# Mus musculus Beta-hexosaminidase subunit alpha (Hexa) [P29416] (entries 1 to 208 of 417)

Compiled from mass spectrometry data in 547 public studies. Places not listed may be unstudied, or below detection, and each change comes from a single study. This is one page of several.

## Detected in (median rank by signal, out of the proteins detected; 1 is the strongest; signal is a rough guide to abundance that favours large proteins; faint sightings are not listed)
  cultured microglia — rank 180 of 7000 (1 study)
  liver sinusoidal endothelial cells — rank 210 of 6500 (1 study)
  preosteoclasts — rank 240 of 5600 (1 study)
  peritoneal mast cells — rank 250 of 4700 (1 study)
  spinal cord macrophages — rank 350 of 8400 (1 study)
  macrophages — rank 300 of 5500 (2 studies, 100 to 510)
  splenic red pulp macrophages — rank 330 of 6400 (1 study)
  bone marrow-derived macrophages — rank 260 of 3600 (13 studies, middle half 200 to 310)
  liver endothelial cells — rank 280 of 4100 (1 study)
  osteoclasts — rank 300 of 3400 (1 study)
  Hoxb8-derived macrophages — rank 380 of 5100 (2 studies, 370 to 380)
  calvaria — rank 360 of 4600 (1 study)
  dorsal root ganglion macrophages — rank 240 of 1900 (1 study)
  reprogrammed hepatocytes — rank 340 of 3800 (1 study)
  forearm bone — rank 460 of 6400 (1 study)
  intestinal crypts — rank 390 of 4100 (1 study)
  bone marrow-derived macrophages (Mus musculus with Mycobacterium avium) — rank 290 of 2100 (1 study)
  microglia — rank 490 of 6000 (9 studies, middle half 360 to 800)
  pelvis — rank 510 of 6100 (1 study)
  peritoneal macrophages — rank 590 of 6800 (1 study)
  bone marrow neutrophils — rank 440 of 3700 (4 studies, 300 to 660)
  spinal cord stem cell cultures — rank 520 of 4900 (1 study)
  bone marrow-derived dendritic cells (Mus musculus with Murine coronavirus) — rank 400 of 2600 (1 study)
  lung neutrophils — rank 500 of 4000 (2 studies, 470 to 540)
  skin fibroblasts — rank 580 of 5400 (1 study)
  lineage-negative bone marrow cells — rank 520 of 4000 (1 study)
  cerebrospinal fluid — rank 350 of 1800 (5 studies, 260 to 560)
  IMG microglial cells — rank 720 of 7700 (2 studies, 690 to 750)
  lymph node fibroblastic reticular cells — rank 450 of 2800 (1 study)
  MIN6 cells — rank 640 of 5600 (2 studies, 630 to 660)
  J774A.1 cells — rank 670 of 5900 (1 study)
  RAW264.7 cells — rank 610 of 4900 (5 studies, 140 to 730)
  monocytic MDSCs — rank 380 of 1900 (1 study)
  alveolar macrophages — rank 560 of 4000 (1 study)
  astrocytes — rank 730 of 6800 (2 studies, 86 to 1400)
  femur — rank 590 of 3700 (2 studies, 520 to 660)
  bone marrow monocytes — rank 630 of 4100 (1 study)
  mast cells — rank 810 of 6600 (1 study)
  distal colon — rank 780 of 6000 (1 study)
  AML cells — rank 780 of 5600 (1 study)
  bone marrow inflammatory monocytes — rank 880 of 6700 (1 study)
  immortalized bone marrow-derived macrophages — rank 720 of 4400 (5 studies, 490 to 2100)
  intestinal epithelial cells — rank 970 of 7300 (1 study)
  blood myeloid cells — rank 910 of 6000 (1 study)
  B16 cells — rank 910 of 5600 (1 study)
  cancer-associated fibroblasts — rank 910 of 5500 (1 study)
  MutuDC cells — rank 1000 of 6400 (1 study)
  primary myoblasts — rank 1000 of 6000 (1 study)
  orthotopic ovarian tumor — rank 400 of 930 (1 study)
  small intestine epithelium — rank 870 of 4200 (2 studies, 550 to 1200)
  bone marrow — rank 680 of 2600 (5 studies, 410 to 730)
  peritoneal exudate cells — rank 930 of 4700 (1 study)
  BV-2 cells — rank 1100 of 6000 (5 studies, 960 to 3400)
  hematopoietic progenitor cells — rank 1100 of 6600 (1 study)
  3T3-L1 adipocytes — rank 770 of 3000 (1 study)
  liver-recruited macrophages — rank 960 of 4600 (1 study)
  jejunum — rank 1000 of 5400 (3 studies, 570 to 2200)
  immortalized macrophages — rank 840 of 3400 (2 studies, 820 to 870)
  lung fibroblasts — rank 1200 of 7100 (1 study)
  colon epithelial cells — rank 1100 of 5800 (4 studies, 830 to 1600)
  calvarial osteoblasts — rank 1000 of 4800 (1 study)
  pancreatic islets — rank 1100 of 5700 (6 studies, 700 to 1400)
  spleen — rank 1200 of 6300 (12 studies, middle half 880 to 1800)
  bone marrow-derived dendritic cells — rank 830 of 2900 (2 studies, 400 to 1300)
  intestine — rank 1200 of 6000 (4 studies, 830 to 1800)
  ileum — rank 1200 of 6100 (1 study)
  Hoxb8-derived neutrophils — rank 990 of 3900 (1 study)
  pancreatic ductal adenocarcinoma xenograft (Homo sapiens with Mus musculus) — rank 860 of 2800 (1 study)
  hepatocellular carcinoma tumor — rank 550 of 1100 (1 study)
  blastocyst — rank 1100 of 4400 (3 studies, 940 to 1900)
  activated splenocytes — rank 1200 of 5000 (1 study)
  ovary — rank 1400 of 6900 (2 studies, 1300 to 1500)
  cecal submucosal edema — rank 760 of 2100 (1 study)
  neuroblastoma tumor — rank 1500 of 8200 (2 studies, 960 to 2100)
  bronchoalveolar lavage fluid — rank 550 of 1100 (1 study)
  spleen T cells — rank 980 of 3300 (1 study)
  Y1 cells — rank 1000 of 3400 (1 study)
  Neuro-2a cells — rank 1400 of 6900 (3 studies, 1100 to 2300)
  visceral adipose tissue — rank 1400 of 6300 (2 studies, 1300 to 1500)
  neural stem cells — rank 1100 of 4000 (3 studies, 880 to 1300)
  blood basophils — rank 1100 of 3700 (1 study)
  pericytes — rank 1300 of 5000 (1 study)
  subcutaneous adipose tissue — rank 1500 of 6200 (2 studies, 900 to 2100)
  C2C12 cells — rank 1500 of 6100 (2 studies, 1300 to 1700)
  gonadal white adipocytes — rank 1700 of 7600 (1 study)
  sperm — rank 1300 of 4200 (3 studies, 1100 to 1700)
  proximal colon — rank 1500 of 5900 (1 study)
  mesangial cells — rank 1200 of 3500 (1 study)
  peripheral nerve — rank 1100 of 2900 (1 study)
  tenocytes — rank 1600 of 6200 (1 study)
  kidney (Mus musculus with Mouse kidney parvovirus) — rank 930 of 2100 (1 study)
  colon epithelium (Mus musculus with Citrobacter rodentium) — rank 1600 of 6300 (1 study)
  synovial fluid — rank 910 of 2000 (1 study)
  forebrain excitatory neurons — rank 1400 of 4700 (1 study)
  large intestine — rank 1800 of 7300 (1 study)
  podocytes — rank 1500 of 5500 (2 studies, 1000 to 2100)
  epididymal white adipose tissue — rank 1500 of 4800 (5 studies, 990 to 2600)
  sciatic nerve — rank 1600 of 5500 (6 studies, 1100 to 2600)
  EpH4 cells — rank 900 of 1800 (1 study)
  thoracic aorta — rank 1900 of 7900 (1 study)
  nucleus pulposus — rank 1400 of 4300 (1 study)
  RAW264.7 cells (Mus musculus with Streptococcus suis) — rank 1100 of 2800 (1 study)
  leukemia stem cells — rank 1700 of 6100 (2 studies, 1100 to 2200)
  BMA3.1A7 cells — rank 1600 of 5500 (1 study)
  inhibitory forebrain neurons — rank 1300 of 3800 (1 study)
  embryonic fibroblasts — rank 1700 of 6400 (21 studies, middle half 1000 to 2600)
  pluripotent stem cells — rank 1800 of 7000 (1 study)
  lung tumor — rank 1600 of 5000 (2 studies, 1000 to 2100)
  cortical astrocytes — rank 1900 of 6500 (1 study)
  preMegE bone marrow progenitors — rank 1500 of 4200 (1 study)
  aorta — rank 1600 of 4800 (1 study)
  bEnd.3 cells — rank 1700 of 5300 (2 studies, 1400 to 2000)
  thymus — rank 2100 of 7900 (2 studies, 1900 to 2300)
  CD4+ T cells — rank 1900 of 6600 (8 studies, middle half 1500 to 2600)
  cardiac outflow tract — rank 1900 of 6200 (1 study)
  cortico-hippocampal neurons — rank 1500 of 3800 (1 study)
  pancreatic epithelial cells — rank 1800 of 5400 (1 study)
  C2C12 myotubes — rank 1500 of 3700 (4 studies, 700 to 2000)
  aortic arch — rank 1000 of 1700 (1 study)
  natural killer cells — rank 1700 of 4600 (2 studies, 1300 to 2000)
  cecum — rank 1600 of 4200 (1 study)
  aortic root — rank 1200 of 2400 (1 study)
  small intestine — rank 1900 of 6000 (2 studies, 1600 to 2200)
  cortex — rank 1800 of 5400 (2 studies, 1100 to 2600)
  colon — rank 1500 of 3400 (11 studies, middle half 1400 to 1600)
  Ba/F3 cells — rank 1900 of 5300 (2 studies, 1800 to 1900)
  tendon — rank 1600 of 3600 (1 study)
  naive CD8+ T cells — rank 1800 of 4700 (2 studies, 1700 to 1900)
  dorsal root ganglion — rank 2300 of 7900 (3 studies, 1600 to 2400)
  CGR8 cells — rank 2000 of 6000 (1 study)
  spinal cord neural stem cells — rank 1900 of 5400 (1 study)
  suprachiasmatic nucleus — rank 1000 of 1500 (1 study)
  naive CD4+ T cells — rank 1700 of 3800 (3 studies, 990 to 1800)
  subcutaneous white adipose tissue — rank 2100 of 6100 (3 studies, 1300 to 2600)
  colon enterocytes — rank 1000 of 1500 (1 study)
  gonadal adipose tissue — rank 2200 of 6400 (1 study)
  saliva — rank 1400 of 2700 (1 study)
  CLU177 cells — rank 1700 of 4100 (1 study)
  T cells — rank 2100 of 6100 (3 studies, 2000 to 3100)
  colon (Mus musculus with Citrobacter rodentium) — rank 1900 of 4700 (1 study)
  sublingual gland — rank 1700 of 3900 (1 study)
  nucleus accumbens — rank 2000 of 5400 (1 study)
  intestinal organoids — rank 1900 of 4600 (3 studies, 1600 to 2200)
  cardiomyocytes — rank 2100 of 5500 (1 study)
  MEF cells — rank 2000 of 5100 (1 study)
  cortical cultures (Mus musculus with Human alphaherpesvirus 1) — rank 1800 of 4100 (1 study)
  CD8+ T cells — rank 2300 of 6700 (8 studies, middle half 1900 to 3500)
  prostate — rank 1600 of 3100 (2 studies, 1300 to 1800)
  lung — rank 2300 of 6300 (14 studies, middle half 2000 to 2600)
  fibroblasts — rank 2300 of 6400 (2 studies, 1400 to 3100)
  stomach — rank 2500 of 7700 (3 studies, 2500 to 3900)
  liver — rank 2100 of 5200 (68 studies, middle half 1600 to 2500)
  brain endothelial cells — rank 2000 of 4900 (4 studies, 1400 to 2100)
  blood progenitor cells — rank 2700 of 8300 (1 study)
  forebrain — rank 2700 of 7600 (1 study)
  cardiac endothelial cells — rank 1400 of 2100 (1 study)
  granulosa cells — rank 1800 of 3200 (1 study)
  forepaw — rank 1800 of 3500 (1 study)
  cortical cultures — rank 2000 of 4200 (1 study)
  hippocampal neurons — rank 2700 of 7300 (2 studies, 1300 to 4100)
  muscle — rank 1900 of 3500 (1 study)
  mIMCD3 cells — rank 2300 of 5400 (1 study)
  skin — rank 2400 of 5500 (2 studies, 1700 to 3000)
  NIH-3T3 cells — rank 2300 of 4900 (5 studies, 1500 to 3100)
  spermatocytes — rank 2700 of 7000 (1 study)
  thalamus — rank 3100 of 8800 (1 study)
  spermatogonia — rank 2800 of 7300 (1 study)
  circle of Willis — rank 2100 of 4000 (1 study)
  Hoxb8 progenitor cells — rank 2400 of 4800 (1 study)
  AML12 cells — rank 2200 of 4100 (3 studies, 2000 to 4200)
  hippocampus — rank 2500 of 5400 (22 studies, middle half 1900 to 3000)
  hepatoma cells — rank 3200 of 8600 (1 study)
  activated CD4+ T cells — rank 2400 of 4600 (2 studies, 2300 to 2400)
  glomeruli — rank 3400 of 9700 (1 study)
  gastruloids — rank 2500 of 5000 (1 study)
  γδT17 cells — rank 2700 of 6100 (1 study)
  LLC cells — rank 2600 of 5500 (1 study)
  embryonic stem cells — rank 2700 of 5900 (12 studies, middle half 2100 to 3100)
  mixed forebrain culture — rank 2000 of 3300 (1 study)
  preCFU-E bone marrow progenitors — rank 2400 of 4400 (1 study)
  cerebral cortex — rank 2900 of 6700 (8 studies, middle half 1900 to 3400)
  N9 microglia — rank 2900 of 6300 (1 study)
  skeletal muscle — rank 2700 of 5600 (4 studies, 2100 to 4800)
  B cells — rank 3000 of 6800 (2 studies, 2700 to 3300)
  LM3 cells — rank 2800 of 5800 (1 study)
  brain — rank 2800 of 5800 (32 studies, middle half 2500 to 3400)
  NSC-34 cells — rank 2900 of 6300 (1 study)
  heart — rank 2600 of 4900 (9 studies, middle half 2300 to 2800)
  kidney — rank 2900 of 5900 (16 studies, middle half 2300 to 3100)
  muscle-tendon junction — rank 2200 of 3400 (1 study)
  cortical GFP-negative cells — rank 2400 of 3900 (2 studies, 2100 to 2600)
  primary neurons — rank 3600 of 9200 (1 study)
  cortical neurons — rank 2900 of 5800 (4 studies, 1800 to 3400)
  marginal zone B cells — rank 2700 of 4900 (1 study)
  splenic marginal zone B cells — rank 2700 of 4900 (1 study)
  round spermatids — rank 3000 of 6100 (2 studies, 2500 to 3600)
  hypothalamus — rank 3100 of 6300 (3 studies, 2700 to 3100)
  brown adipose tissue — rank 2900 of 5600 (6 studies, 1500 to 4100)
  B16-F10 cells — rank 3400 of 7400 (1 study)
  submandibular gland — rank 2400 of 3900 (1 study)
  cytotoxic T cells — rank 3200 of 6800 (3 studies, 2700 to 3800)
  fetal liver HSPCs — rank 2400 of 3800 (1 study)
  back skin — rank 2400 of 3600 (1 study)
  spleen B cells — rank 3100 of 5900 (2 studies, 2700 to 3400)
  olfactory bulb — rank 2800 of 4800 (2 studies, 1700 to 3800)
  glomerulus — rank 3400 of 7400 (2 studies, 2400 to 4500)
  adipose tissue — rank 3200 of 6500 (1 study)
  striatum — rank 3100 of 5700 (5 studies, 2800 to 5000)